## Galactokinase (LOC100803230) in Glycine max

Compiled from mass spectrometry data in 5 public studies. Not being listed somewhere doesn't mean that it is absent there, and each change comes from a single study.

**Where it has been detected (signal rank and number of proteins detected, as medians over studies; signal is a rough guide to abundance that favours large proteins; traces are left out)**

- radicle	rank 560 of 3100 (1 study)
- tofu	rank 390 of 1300 (1 study)
- root	rank 810 of 5500 (1 study)
- seed	rank 940 of 3500 (1 study)
- alternative protein food	rank 1100 of 4300 (1 study)
- miso (microbial community with Glycine max)	rank 770 of 1200 (1 study)